# Small molecules in raw fig (Ficus carica) by LC-MS/MS

Raw fig fruit was extracted with ethanol and analysed by reversed-phase liquid chromatography with tandem mass spectrometry in positive ion mode. Compounds were named by matching fragment spectra against public spectral libraries.

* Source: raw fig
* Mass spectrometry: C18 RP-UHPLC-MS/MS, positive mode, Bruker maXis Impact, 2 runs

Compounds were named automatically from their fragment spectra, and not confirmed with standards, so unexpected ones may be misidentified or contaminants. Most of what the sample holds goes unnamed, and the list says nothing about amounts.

* Feruloylputrescine; seen in 2 of 2 runs
* Phenylalanine; seen in 2 of 2 runs
* Tryptophan; seen in 2 of 2 runs
* Marmesin; seen in 1 of 2 runs
* Tyrosine; seen in 1 of 2 runs

Marmesin is the biosynthetic precursor of linear furanocoumarins such as psoralen, which figs are known to produce. Feruloylputrescine is a hydroxycinnamic acid amide of the polyamine putrescine.